**MRPL3 – Mitochondrial ribosomal protein L3 in Chlorocebus sabaeus**

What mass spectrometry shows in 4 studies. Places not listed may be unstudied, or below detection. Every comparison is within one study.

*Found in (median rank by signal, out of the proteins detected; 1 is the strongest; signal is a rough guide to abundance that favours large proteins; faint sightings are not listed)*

- Vero E6 cells (Chlorocebus sabaeus with Severe acute respiratory syndrome coronavirus 2)  no. 1000 of 4400 (3 studies, 630 to 1200)
- Vero E6 cells  no. 1600 of 5100 (2 studies, 640 to 2500)
- COS-7 cells  no. 2100 of 7900 (1 study)